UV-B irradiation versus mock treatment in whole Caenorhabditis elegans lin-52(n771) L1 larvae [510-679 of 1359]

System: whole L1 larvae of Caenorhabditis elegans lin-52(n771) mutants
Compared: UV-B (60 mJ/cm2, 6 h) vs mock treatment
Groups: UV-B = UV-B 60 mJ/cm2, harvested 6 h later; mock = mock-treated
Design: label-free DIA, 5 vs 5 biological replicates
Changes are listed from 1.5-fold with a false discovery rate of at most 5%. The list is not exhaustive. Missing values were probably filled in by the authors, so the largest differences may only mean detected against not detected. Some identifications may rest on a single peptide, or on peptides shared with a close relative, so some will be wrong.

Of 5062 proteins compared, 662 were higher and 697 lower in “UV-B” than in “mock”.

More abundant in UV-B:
gene	name	fold_change
ttr-59	TransThyretin-Related family domain	2.4-fold
spp-18	SaPosin-like Protein family	2.4-fold
CELE_F54E2.1	CUB_2 domain-containing protein	2.4-fold
CELE_Y60C6A.1	CX domain-containing protein	2.4-fold
CELE_Y42G9A.2	Secreted protein	2.4-fold
CELE_T24D1.2	RING-type domain-containing protein	2.4-fold
C17F4.7	MD-2-related lipid-recognition domain-containing protein	2.4-fold
asp-12	ASpartyl Protease	2.3-fold
CELE_ZK896.5	CUB-like domain-containing protein	2.3-fold
vap-1	Venom allergen-like protein	2.3-fold
CELE_K10D6.4	Maelstrom domain-containing protein	2.3-fold
ttr-7	TransThyretin-Related family domain	2.3-fold
CELE_F20D1.3	Protein Skeletor	2.3-fold
C49C8.5	Fibrinogen C-terminal domain-containing protein	2.3-fold
B0222.5	BPTI/Kunitz inhibitor domain-containing protein	2.3-fold
nex-1	Annexin	2.3-fold
CELE_Y39B6A.5	Secreted protein	2.3-fold
CELE_ZK262.2	Fungal lipase-type domain-containing protein	2.3-fold
tag-325	WW domain-containing protein tag-325	2.2-fold
C34D10.2	C3H1-type domain-containing protein	2.2-fold
cel-1	mRNA-capping enzyme	2.2-fold
CELE_F59B1.8	CHK kinase-like domain-containing protein	2.2-fold
C30F2.4	Neuropeptide-Like Protein	2.2-fold
npp-9	Nuclear Pore complex Protein	2.2-fold
clec-186	C-type LECtin	2.2-fold
B0238.12	TIL domain-containing protein	2.2-fold
CELE_Y51A2D.13	PLD phosphodiesterase domain-containing protein	2.2-fold
ttr-22	TransThyretin-Related family domain	2.2-fold
C32H11.4	CUB-like domain-containing protein	2.2-fold
CELE_W05H9.1	Lysosome-Related Organelle protein	2.2-fold
C07H6.2	E3 ubiquitin-protein ligase PPP1R11	2.2-fold
pals-38	Protein containing ALS2cr12 (ALS2CR12) domain	2.2-fold
CELE_T01D1.3	BPTI/Kunitz inhibitor domain-containing protein	2.2-fold
C01B10.6	EGF-like domain-containing protein	2.2-fold
CELE_Y38C1AA.12	INTaKe	2.1-fold
cbp-2	CBP/p300 homolog	2.1-fold
pde-12	PhosphoDiEsterase	2.1-fold
wago-4	Argonaute protein wago-4	2.1-fold
CELE_M01H9.3	Expressed conserved protein	2.1-fold
CELE_T28D6.3	Cystatin domain-containing protein	2.1-fold
clec-17	C-type LECtin	2.1-fold
CELE_E02H4.6	non-specific serine/threonine protein kinase	2.1-fold
ttr-6	TransThyretin-Related family domain	2.1-fold
ttr-43	TransThyretin-Related family domain	2.1-fold
CELE_Y46G5A.18	R3H-associated N-terminal domain-containing protein	2.1-fold
CELE_Y102A11A.2	Chromatin-remodeling ATPase INO80	2.1-fold
CELE_F36F2.1	Actin-binding Rho-activating protein	2.1-fold
vps-60	Related to yeast Vacuolar Protein Sorting factor	2.1-fold
sym-4	WD repeat-containing protein 44	2.1-fold
CELE_Y18D10A.11	Dynein regulatory complex subunit 4	2.1-fold
irg-3	Infection Response protein	2.1-fold
CELE_Y9C9A.8	F-box domain-containing protein	2-fold
CELE_T19D12.4	VWFA domain-containing protein	2-fold
CELE_ZK909.3	Guanosine-3',5'-bis(diphosphate) 3'-pyrophosphohydrolase MESH1	2-fold
CELE_F09C8.1	Triacylglycerol lipase	2-fold
CELE_M28.10	Flo11 domain-containing protein	2-fold
gst-38	Glutathione S-Transferase	2-fold
npp-11	Nuclear Pore complex Protein	2-fold
spr-2	Suppressor of presenilin-2	2-fold
spp-14	SaPosin-like Protein family	2-fold
nape-1	N-acyl-phosphatidylethanolamine-hydrolyzing phospholipase D 1	2-fold
CELE_K06G5.1	VWFA domain-containing protein	2-fold
nape-2	N-acyl-phosphatidylethanolamine-hydrolyzing phospholipase D 2	2-fold
CELE_Y111B2A.2	Mitochondrial cytochrome c oxidase subunit VIc/VIIs domain-containing protein	2-fold
clec-50	C-type LECtin	2-fold
tbca-1	Tubulin-specific chaperone A	2-fold
CELE_F18E9.1	ELM2 domain-containing protein	2-fold
CELE_F30H5.3	BPTI/Kunitz inhibitor domain-containing protein	2-fold
CELE_K11G9.1	Carboxylic ester hydrolase	2-fold
CELE_F53F4.13	Minor capsid protein	2-fold
CELE_T04H1.5	G patch domain-containing protein 11	2-fold
C17B7.2	UPF0376 protein C17B7.2	2-fold
CELE_K07C11.3	NTR domain-containing protein	2-fold
CELE_T21H3.1	Fungal lipase-type domain-containing protein	2-fold
nex-3	Annexin	2-fold
ttr-35	TransThyretin-Related family domain	2-fold
CELE_Y69H2.3	Follistatin-like domain-containing protein	2-fold
CELE_ZK792.4	ANK_REP_REGION domain-containing protein	2-fold
CELE_M163.8	ShKT domain-containing protein	2-fold
ttr-47	TransThyretin-Related family domain	2-fold
CELE_F32H5.1	Peptidase C1A papain C-terminal domain-containing protein	1.9-fold
F15G9.1	Uncharacterized protein F15G9.1	1.9-fold
C42D4.2	Carboxylesterase type B domain-containing protein	1.9-fold
CELE_F22D6.2	AN1-type domain-containing protein	1.9-fold
CELE_R08E3.2	Uncharacterized protein	1.9-fold

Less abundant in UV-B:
gene	name	fold_change
nhr-88	Nuclear Hormone Receptor family	2.2-fold
col-10	Cuticle collagen 10	2.2-fold
CELE_R186.8	39S ribosomal protein L33, mitochondrial	2.2-fold
orc-3	ORC (Origin Recognition Complex) subunit	2.2-fold
dhs-4	DeHydrogenases, Short chain	2.2-fold
C42C1.4	Vacuolar protein sorting-associated protein 8 central domain-containing protein	2.2-fold
air-1	Aurora/Ipl1 Related kinase	2.2-fold
CELE_T26E3.5	F-box domain-containing protein	2.2-fold
ptr-8	PaTched Related family	2.1-fold
CELE_F55F10.1	Midasin	2.1-fold
CELE_Y40B1B.7	Coiled-coil domain-containing protein 86	2.1-fold
fkb-5	Peptidylprolyl isomerase	2.1-fold
acox-1.1	Acyl-coenzyme A oxidase acox-1.1	2.1-fold
ugt-12	UDP-GlucuronosylTransferase	2.1-fold
adt-2	A disintegrin and metalloproteinase with thrombospondin motifs adt-2	2.1-fold
msh-2	MSH (MutS Homolog) family	2.1-fold
C53D5.1	FAM69 protein-kinase domain-containing protein	2.1-fold
snf-1	Sodium: Neurotransmitter symporter Family	2.1-fold
B0507.10	Protein containing ALS2cr12 (ALS2CR12) signature	2.1-fold
C23H3.2	DUF3810 domain-containing protein	2.1-fold
dhhc-6	Palmitoyltransferase	2.1-fold
CELE_Y53F4B.21	HEPN_LA2681 domain-containing protein	2.1-fold
CELE_F26E4.6	Cytochrome c oxidase polypeptide VIIc	2.1-fold
qui-1	Protein qui-1	2.1-fold
CELE_F17C11.7	Phosphatidylinositol glycan, class T	2.1-fold
hex-4	HEXosaminidase	2.1-fold
CELE_ZK154.1	Apple domain-containing protein	2.1-fold
CELE_K07D4.9	Secreted protein	2.1-fold
spp-1	SaPosin-like Protein family	2.1-fold
hcp-6	Condensin-2 complex subunit hcp-6	2.1-fold
CELE_T13H5.8	Lipid scramblase CLPTM1L	2.1-fold
atic-1	5-Aminoimidazole-4-carboxamide ribonucleotide formylTransferase/IMP Cyclohydrolase homolog	2.1-fold
pmp-1	Peroxisomal Membrane Protein related	2.1-fold
ntl-11	NOT-Like (Yeast CCR4/NOT complex component)	2.1-fold
CELE_ZK669.5	GTP-binding protein Rheb	2.1-fold
kvs-5	BTB domain-containing protein	2.1-fold
B0393.3	F-box domain-containing protein	2-fold
agt-1	AlkylGuanine DNA alkylTransferase	2-fold
C15F1.2	Uncharacterized protein	2-fold
acl-7	ACyLtransferase-like	2-fold
CELE_F11E6.4	TIGR04139 family peptide modification target	2-fold
skih-2	SKI (Yeast SuperKIller) Helicase homolog	2-fold
CELE_F58H1.8	Uncharacterized protein	2-fold
ppfr-1	Serine/threonine-protein phosphatase 4 regulatory subunit 1	2-fold
sec-12	Yeast SEC homolog	2-fold
ndg-4	Transmembrane protein NDG-4	2-fold
CELE_T22D1.17	Col_cuticle_N domain-containing protein	2-fold
Y92H12BL.1	Threonylcarbamoyladenosine tRNA methylthiotransferase	2-fold
emc-1	EMC Endoplasmic Membrane protein Complex (Yeast EMC) homolog	2-fold
CELE_F25B4.7	ADP/ATP translocase	2-fold
kbp-2	KNL (Kinetochore null) Binding Protein	2-fold
CELE_T23B3.1	Movement protein	2-fold
CELE_Y71H2AM.4	NADH dehydrogenase [ubiquinone] 1 subunit C2	2-fold
B0507.8	Protein containing ALS2cr12 (ALS2CR12) signature	2-fold
CELE_Y51A2D.18	Major facilitator superfamily (MFS) profile domain-containing protein	2-fold
vha-4	V-type proton ATPase 21 kDa proteolipid subunit c''	2-fold
tmem-131	Transmembrane protein 131 homolog	2-fold
mis-12	Human/fission yeast MIS (MInichromosome Stability) homolog	2-fold
prx-3	PeRoXisome assembly factor	2-fold
CELE_Y55F3AR.1	Cytochrome OXidase assembly protein	2-fold
CELE_T13C2.3	Clip domain-containing protein	2-fold
ugt-61	UDP-glucuronosyltransferase	2-fold
marc-6	MARCH (Membrane-Associated Ring finger (C3HC4)) homolog	2-fold
CELE_Y55F3AM.5	SPIN90/Ldb17 leucine-rich domain-containing protein	2-fold
ilys-5	Invertebrate LYSozyme	2-fold
CELE_Y55F3AM.9	Ubiquitin carboxyl-terminal hydrolase	2-fold
gcn-1	GCN (Yeast General Control Nondrepressible) homolog	2-fold
utp-20	UTP small subunit (SSU) processome component homolog	2-fold
haf-4	HAlF transporter (PGP related)	2-fold
lact-4	Beta-LACTamase domain containing	2-fold
CELE_Y53F4B.14	TPX2 domain-containing protein	2-fold
CELE_Y41C4A.8	DUF3105 domain-containing protein	2-fold
mev-1	Succinate dehydrogenase cytochrome b560 subunit, mitochondrial	2-fold
tag-123	Transmembrane 9 superfamily member	2-fold
erh-2	Enhancer of rudimentary homolog 2	2-fold
mics-1	Mitochondrial scaffolding protein 1	2-fold
CELE_K01A2.4	Transmembrane protein	2-fold
dnj-29	DNaJ domain (Prokaryotic heat shock protein)	2-fold
CELE_Y57A10A.23	Thioredoxin domain-containing protein	2-fold
C30G12.2	DeHydrogenases, Short chain	1.9-fold
spds-1	SPermiDine Synthase	1.9-fold
clh-5	Chloride channel protein	1.9-fold
slc-36.2	SLC (SoLute Carrier) homolog	1.9-fold
cpt-5	Carnitine Palmitoyl Transferase	1.9-fold
CELE_T20F10.2	Si:ch211-1a19.3	1.9-fold